== Gallus gallus EXOC1 – Exocyst complex component 1 [E1BS87] ==

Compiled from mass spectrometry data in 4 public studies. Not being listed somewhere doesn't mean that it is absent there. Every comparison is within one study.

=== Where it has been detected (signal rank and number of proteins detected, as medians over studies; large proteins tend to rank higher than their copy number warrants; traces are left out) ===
brain [rank 1800 of 6300 (1 study)]
chondrogenic micromass culture [rank 2400 of 5900 (1 study)]
bursa of Fabricius (Gallus gallus with Reticuloendotheliosis virus) [rank 2800 of 5600 (1 study)]
DT40 cells [rank 3300 of 6100 (1 study)]